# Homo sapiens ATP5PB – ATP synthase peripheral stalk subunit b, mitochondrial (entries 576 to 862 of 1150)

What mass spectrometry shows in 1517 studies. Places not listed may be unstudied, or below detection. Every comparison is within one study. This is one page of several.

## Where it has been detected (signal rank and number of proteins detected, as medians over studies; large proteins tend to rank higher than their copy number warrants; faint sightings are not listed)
gingiva  #470 of 1400 (1 study)
BEAS-2B cells  #900 of 5100 (2 studies, 770 to 1000)
HCC827 cells  #840 of 4500 (2 studies, 430 to 1200)
H4 cells  #900 of 5100 (1 study)
Ishikawa cells  #1000 of 6800 (1 study)
BT-549 cells  #1000 of 7000 (3 studies, 710 to 2800)
infrarenal aorta  #610 of 2300 (1 study)
bronchial epithelial cells (Homo sapiens with Severe acute respiratory syndrome coronavirus 2)  #920 of 5400 (1 study)
bone marrow stromal stem cells  #770 of 3700 (1 study)
1BR3-hTERT cells  #1100 of 7400 (1 study)
osteosarcoma cells  #1100 of 7100 (1 study)
B-ALL cells  #540 of 1800 (1 study)
Tig120 fibroblasts  #750 of 3500 (1 study)
CHLA-266 cells  #670 of 2700 (1 study)
CaOV3 cells  #900 of 5000 (1 study)
OKF6/TERT1 cells  #820 of 4100 (1 study)
HFFF2 cells  #1000 of 6700 (1 study)
skull  #830 of 4200 (2 studies, 800 to 860)
HFFF-TERT fibroblasts  #1100 of 6900 (2 studies, 910 to 1200)
SiHa cells (Homo sapiens with Human papillomavirus type 16)  #800 of 3900 (1 study)
umbilical vein endothelial cells  #830 of 4100 (6 studies, 340 to 1900)
CD8+ T cell clones  #690 of 2800 (1 study)
Panc-1 cells  #960 of 5600 (8 studies, middle half 920 to 1200)
HL-60 cells  #870 of 4600 (6 studies, 250 to 1300)
ileal surface epithelium  #420 of 1100 (1 study)
lung airway cells  #500 of 1500 (1 study)
trigeminal ganglion  #620 of 2300 (1 study)
OE19 cells  #740 of 3200 (1 study)
SEM cells  #1200 of 8100 (1 study)
LNCaP AI cells  #1100 of 6700 (1 study)
MD55A3 cells  #1100 of 7700 (1 study)
endothelial cells  #670 of 2700 (2 studies, 320 to 1000)
UM-UC-3 cells  #840 of 4100 (2 studies, 780 to 910)
naive B cells  #560 of 1800 (1 study)
hematopoietic stem cells  #770 of 3500 (1 study)
activated CD4+ T cells  #770 of 3400 (1 study)
1321N1 cells  #1400 of 11000 (1 study)
RCC4 cells  #1000 of 6300 (1 study)
low-grade serous ovarian carcinoma cell lines  #980 of 5500 (1 study)
breast tumor  #850 of 4100 (7 studies, 280 to 970)
naive pluripotent stem cells  #870 of 4300 (1 study)
brain capillary  #260 of 390 (1 study)
brain microvascular endothelial cells  #970 of 5300 (3 studies, 750 to 1000)
conventional CD4+ T cells  #730 of 3000 (1 study)
lymphoblastoid cells  #810 of 3600 (2 studies, 460 to 1200)
A1847 cells  #890 of 4400 (1 study)
bone marrow plasma cells  #940 of 4900 (2 studies, 330 to 1600)
giant cell tumor of bone cells  #1100 of 7000 (1 study)
MKL-1 cells (Homo sapiens with Merkel cell polyomavirus)  #840 of 3900 (1 study)
U2OS cells  #940 of 4800 (20 studies, middle half 560 to 1100)
OE33 cells  #920 of 4600 (2 studies, 830 to 1000)
LM3 cells  #980 of 5300 (1 study)
WM-266-4 cells  #670 of 2500 (1 study)
embryonic stem cells  #1200 of 7100 (6 studies, 330 to 1900)
prostate tumor xenograft  #530 of 1500 (1 study)
KURAMOCHI cells  #980 of 5100 (1 study)
endometrial stromal cells  #490 of 1300 (1 study)
SK-OV-3 cells  #910 of 4400 (4 studies, 320 to 1600)
H226 cells  #770 of 3100 (1 study)
synovial fibroblasts  #880 of 4100 (2 studies, 700 to 1100)
A549-hACE2 cells  #1100 of 6700 (1 study)
MM.1S cells  #1000 of 5600 (8 studies, middle half 890 to 1600)
SK-N-BE(2)-C cells  #960 of 4700 (1 study)
MDA-MB-468 cells  #1000 of 5600 (5 studies, 540 to 1800)
alveolar type 2 epithelial cells  #710 of 2600 (1 study)
carotid atherosclerotic plaque  #770 of 3000 (2 studies, 760 to 790)
honeycomb cyst airway  #840 of 3500 (1 study)
medulla oblongata  #760 of 2900 (1 study)
ovary  #850 of 3600 (2 studies, 720 to 970)
iPSC-derived neuronal cells  #1200 of 7600 (1 study)
intestine  #690 of 2400 (2 studies, 460 to 920)
stem cell-derived cerebral organoids  #1100 of 5600 (1 study)
NIH:OVCAR-3 cells  #1000 of 4900 (1 study)
iris  #750 of 2800 (1 study)
lens  #450 of 980 (1 study)
HFF-1 cells (Homo sapiens with Monkeypox virus)  #790 of 3000 (1 study)
cancer-associated fibroblasts  #1200 of 6700 (2 studies, 960 to 1400)
iPSC-derived neural cells  #1300 of 8300 (1 study)
peripheral blood mononuclear cells  #1100 of 5900 (5 studies, 540 to 1500)
HaCaT cells  #820 of 3200 (8 studies, middle half 640 to 1100)
ovarian carcinoma  #950 of 4400 (1 study)
anus  #730 of 2600 (1 study)
ABC-1 cells  #830 of 3300 (1 study)
metastatic pancreatic ductal adenocarcinoma tumor  #1200 of 7000 (1 study)
RT-112 cells  #730 of 2600 (1 study)
NCI-H1650 cells  #840 of 3300 (1 study)
iPSC-derived cortical neurons  #1100 of 5500 (2 studies, 520 to 1600)
iPSC-derived retinal pigment epithelium  #1300 of 7600 (1 study)
vestibular schwannoma  #340 of 530 (1 study)
CFPAC-1 cells  #680 of 2200 (2 studies, 600 to 770)
HCC38 cells  #460 of 960 (1 study)
H1688 cells  #680 of 2200 (1 study)
organotypic epidermis  #1200 of 6700 (1 study)
SK-N-SH cells  #850 of 3300 (1 study)
cultured breast cell line  #1200 of 6900 (1 study)
LP-1 cells  #1300 of 8100 (1 study)
thyroid  #670 of 2000 (2 studies, 640 to 700)
A549-hACE2 cells (Homo sapiens with Severe acute respiratory syndrome coronavirus 2)  #1200 of 6700 (1 study)
HMC3 cells  #1300 of 8100 (2 studies, 770 to 1900)
786-O cells  #650 of 1900 (2 studies, 320 to 980)
DU145 cells  #1200 of 6200 (2 studies, 700 to 1600)
MDA-MB-231 cells  #980 of 4300 (34 studies, middle half 730 to 1300)
ACHN cells  #870 of 3400 (1 study)
MRC-5 cells (Homo sapiens with Simian adenovirus Y25 with Severe acute respiratory syndrome coronavirus 2)  #1200 of 5900 (1 study)
KCNR cells  #1400 of 8700 (1 study)
cartilage chondrocytes  #840 of 3100 (1 study)
SCC61 cells  #870 of 3300 (1 study)
myoblasts  #780 of 2700 (2 studies, 730 to 840)
NCI-H1975 cells  #1100 of 5500 (2 studies, 520 to 1700)
RD cells (Homo sapiens with Enterovirus A71)  #780 of 2600 (1 study)
AGS cells  #1100 of 5300 (3 studies, 1100 to 1400)
breast lobules  #460 of 900 (1 study)
COR-L24 cells  #1400 of 8500 (1 study)
WI-38 cells  #770 of 2500 (1 study)
mural thrombus  #650 of 1700 (1 study)
lung alveoli  #640 of 1700 (1 study)
coronary artery endothelial cells  #980 of 3900 (4 studies, 570 to 1700)
oral squamous cell carcinoma tissue  #650 of 1700 (1 study)
ECRF24 cells  #900 of 3300 (1 study)
lung  #910 of 3400 (9 studies, middle half 720 to 1200)
cancer cell lines  #1300 of 6900 (2 studies, 1000 to 1600)
neutrophils  #870 of 3100 (4 studies, 730 to 1200)
SUIT-2 cells  #760 of 2300 (2 studies, 740 to 770)
RPE1 cells  #880 of 3000 (5 studies, 680 to 1000)
HFF cells infected with parasites (Toxoplasma gondii with Homo sapiens)  #1000 of 4000 (1 study)
SQ20B cells  #910 of 3200 (1 study)
internal thoracic artery endothelial cells  #880 of 3000 (1 study)
HSC-6 cells  #920 of 3200 (1 study)
ES-2 cells  #1100 of 4800 (1 study)
RERF-LC-KJ cells  #940 of 3300 (1 study)
breast cell lines  #800 of 2300 (1 study)
Capan-2 cells  #810 of 2400 (3 studies, 380 to 900)
MDA-MB-436 cells  #670 of 1600 (1 study)
NALM-6 cells  #1500 of 8100 (1 study)
Hs 766T cells  #810 of 2400 (2 studies, 670 to 950)
circulating osteoprogenitor cells  #890 of 2900 (1 study)
MKN cells  #790 of 2200 (1 study)
OECM-1 cells  #1400 of 6700 (1 study)
MO3.13 cells  #750 of 2000 (3 studies, 290 to 1600)
Caki-1 cells  #790 of 2200 (3 studies, 500 to 1000)
RPTEC/TERT1 cells  #970 of 3300 (2 studies, 970 to 980)
A431/CCKBR cells  #1000 of 3500 (1 study)
BPH1 cells  #670 of 1600 (1 study)
choroid plexus organoids  #1400 of 6300 (1 study)
midbrain organoids  #1100 of 4400 (2 studies)
Patu-T cells  #890 of 2800 (1 study)
mesenchymal stem cells  #1200 of 4800 (4 studies, 370 to 2500)
LNCaP-abl cells  #740 of 1900 (1 study)
HBLAK cells  #840 of 2400 (1 study)
kidney organoids  #1100 of 3800 (2 studies, 490 to 1600)
Panc 10.05 cells  #1300 of 5500 (1 study)
tumor-associated macrophages  #1200 of 4700 (2 studies, 820 to 1500)
HPDE cells  #870 of 2500 (1 study)
pluripotent stem cell-derived neurons  #1100 of 4100 (1 study)
femoral artery  #1000 of 3600 (1 study)
HCCLM3 cells  #1300 of 5800 (1 study)
small airway  #890 of 2600 (1 study)
MAST109 cells  #1600 of 8700 (1 study)
PL45 cells  #870 of 2500 (1 study)
olfactory neuroepithelial cells  #950 of 2900 (1 study)
SK-N-SH cells (Homo sapiens with West Nile virus)  #990 of 3200 (1 study)
SNU-423 cells  #1400 of 6600 (1 study)
blood neutrophils  #1000 of 3500 (10 studies, middle half 800 to 1300)
HFE cells  #720 of 1700 (1 study)
blood  #1000 of 3400 (1 study)
testis  #1300 of 5700 (1 study)
Expi293F cells  #1000 of 3400 (1 study)
MRC-5 cells  #1100 of 3500 (3 studies, 870 to 1300)
mature scar  #670 of 1400 (1 study)
HCT-15 cells  #1400 of 5900 (2 studies, 670 to 2100)
UMRC-2 cells  #880 of 2400 (1 study)
C1R cells  #850 of 2200 (1 study)
Mast97 cells  #1700 of 8700 (1 study)
cervical squamous cell carcinoma cells  #1400 of 6300 (1 study)
LN-229 cells  #980 of 2900 (1 study)
glomerulus  #790 of 1800 (4 studies, 410 to 1000)
iPSC-derived midbrain progenitor cells  #1500 of 6700 (1 study)
glomeruli  #1200 of 3800 (2 studies, 1000 to 1300)
A-498 cells  #1400 of 5300 (2 studies, 1100 to 1700)
neuroblastoma cells  #970 of 2700 (2 studies, 500 to 1400)
HaCaT cells (Homo sapiens with Human alphaherpesvirus 1)  #1400 of 5800 (1 study)
OPM-2 cells  #1700 of 8100 (1 study)
intervertebral disc  #700 of 1400 (1 study)
Caki-2 cells  #1100 of 3300 (1 study)
BJ-5ta cells  #1500 of 6400 (1 study)
RMG-1 cells  #960 of 2500 (1 study)
SeAx cells  #1100 of 3500 (1 study)
fibroblastic foci  #850 of 2000 (2 studies, 730 to 980)
epidermis of skin equivalent  #1200 of 3700 (1 study)
HFFF-TERT fibroblasts (Homo sapiens with Human betaherpesvirus 5)  #1600 of 7000 (2 studies, 880 to 2300)
epithelial cells  #1000 of 2900 (1 study)
endometrium  #1200 of 4000 (1 study)
prostate  #980 of 2500 (3 studies, 690 to 1200)
hTERT RPE-1 cells  #1600 of 7100 (3 studies, 1400 to 2200)
AsPC-1 cells  #1200 of 4000 (3 studies, 640 to 2200)
mammary gland  #610 of 950 (1 study)
OSU-CLL cells  #570 of 840 (1 study)
stem cell-derived islets  #1400 of 4700 (1 study)
adrenal medulla  #970 of 2400 (1 study)
SK-N-SH cells (Homo sapiens with Japanese encephalitis virus)  #1100 of 3200 (1 study)
BJ fibroblasts  #990 of 2500 (1 study)
sputum  #940 of 2200 (2 studies, 750 to 1100)
skeletal muscle organoids  #610 of 920 (1 study)
EBC-1 cells  #1400 of 5000 (2 studies, 1300 to 1500)
motor cortex  #1100 of 3000 (1 study)
breast  #1000 of 2600 (5 studies, 580 to 1400)
epithelium overlying fibroblastic foci  #1000 of 2500 (1 study)
ovarian clear cell carcinoma cells  #1600 of 6100 (1 study)
ocular surface  #810 of 1600 (1 study)
OVCAR-8 cells  #1600 of 6000 (3 studies, 580 to 3300)
aortic valve  #1300 of 3800 (1 study)
seminal vesicle  #870 of 1800 (1 study)
DAOY cells  #1600 of 5900 (2 studies, 890 to 2300)
SU.86.86 cells  #1800 of 7900 (1 study)
bone marrow stromal cells  #1100 of 2800 (2 studies, 260 to 1900)
epiretinal membrane  #700 of 1200 (1 study)
NCI-H838 cells  #1200 of 3100 (1 study)
luminal progenitor cells  #1600 of 5800 (1 study)
tumor  #1600 of 6200 (1 study)
Burkitt lymphoma tumor  #1400 of 4900 (1 study)
MEL202 R625G-DEG cells  #1800 of 7900 (1 study)
A549 cells (Homo sapiens with Simian adenovirus Y25 with Severe acute respiratory syndrome coronavirus 2)  #1700 of 6400 (1 study)
OCI-Ly1 cells  #1900 of 7900 (1 study)
lymph node  #940 of 2000 (1 study)
semen  #910 of 1800 (1 study)
cortical plate  #1100 of 2600 (1 study)
fibroblasts (Homo sapiens with Murine respirovirus)  #1900 of 7300 (1 study)
BeWo b30 cells  #1400 of 4000 (1 study)
OCI cells  #1200 of 2900 (1 study)
intermediate monocytes  #1400 of 4100 (1 study)
bile  #1000 of 2000 (2 studies, 840 to 1200)
air-liquid interface bronchial epithelial cultures (Homo sapiens with Rhinovirus C)  #980 of 1900 (1 study)
PC-3 and PC-3M cells  #1200 of 2600 (1 study)
urine  #1100 of 2300 (1 study)
placenta  #1000 of 2000 (2 studies, 660 to 1400)
oral squamous cell carcinoma  #1500 of 4600 (1 study)
WPMY-1 cells  #1300 of 3100 (1 study)
LOUCY cells  #1400 of 3600 (1 study)
pancreatic tumor stroma  #1000 of 1900 (1 study)
SK-BR-3 cells  #1800 of 5600 (3 studies, 1100 to 3900)
pleura  #1800 of 5500 (1 study)
metastatic tumor  #1100 of 2100 (1 study)
HPAC cells  #1200 of 2400 (3 studies, 870 to 2200)
SW480 and SW620 cells  #1500 of 3700 (1 study)
carotid artery  #1100 of 2200 (1 study)
SUIT-2.028 cells  #1000 of 1700 (1 study)
alveoli  #950 of 1400 (1 study)
triple-negative breast cancer cells  #1200 of 2300 (1 study)
pancreatic stroma  #1200 of 2000 (1 study)
VL-17A cells  #2000 of 6100 (1 study)
tear fluid  #1500 of 3200 (2 studies, 890 to 2100)
gastric tumor tissue immune cells  #1100 of 1600 (1 study)
gingival crevicular fluid (Homo sapiens with microbial community)  #1300 of 2500 (1 study)
JJN-3 cells  #2500 of 8400 (1 study)
NCI-H929 cells  #2500 of 8500 (1 study)
MDA-MB-231-LM2 cells  #2000 of 5600 (1 study)
embryoid bodies  #2300 of 7200 (1 study)
ventricular zone  #1400 of 2600 (1 study)
surgical drain fluid  #1200 of 1700 (1 study)
MDA-MB-435 cells  #1300 of 2000 (1 study)
SGBS preadipocytes  #1500 of 2600 (1 study)
Flp-In 293 cells  #2700 of 7700 (1 study)
CHME3 cells  #1900 of 3800 (1 study)
trophectoderm stem cells  #1700 of 3000 (1 study)
HFFF-TERT fibroblasts (Homo sapiens with human cytomegalovirus)  #2400 of 5800 (1 study)
differentiated neurons  #1800 of 3200 (1 study)
RC-K8 cells  #2800 of 7800 (1 study)
SW1990 cells  #2900 of 7000 (1 study)
H1792 cells  #1900 of 2900 (1 study)
H9 embryonic stem cells  #2500 of 4600 (1 study)
NCI-H1568 cells  #3200 of 7200 (1 study)
SCC13 cells  #2600 of 4400 (1 study)
TIG-3 cells  #3300 of 6700 (1 study)
SCaBER cells  #3200 of 5400 (1 study)
LM2 cells  #4300 of 7400 (1 study)
lymphoma cell lines  #4800 of 9100 (1 study)

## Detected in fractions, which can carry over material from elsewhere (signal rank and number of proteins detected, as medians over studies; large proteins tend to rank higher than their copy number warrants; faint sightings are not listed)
T47D cells, mitochondria  #7 of 2100 (1 study)
MDA-MB-231 cells, mitochondria  #12 of 2100 (1 study)
MCF-12F cells, mitochondria  #14 of 2100 (1 study)
induced pluripotent stem cells, mitochondria-enriched membranes  #23 of 3300 (1 study)
brain white matter, myelin  #27 of 4600 (1 study)
kidney tubulointerstitium, cellular fraction  #34 of 2000 (1 study)
HAP1 cells, mitochondria  #46 of 2700 (1 study)
glomerulus, cellular fraction  #43 of 2300 (1 study)
umbilical vein endothelial cells, mitochondria  #52 of 2900 (1 study)
glioblastoma cells, mitochondria-associated membranes  #96 of 7500 (1 study)
K562 cells, mitochondria insoluble fraction  #62 of 2700 (1 study)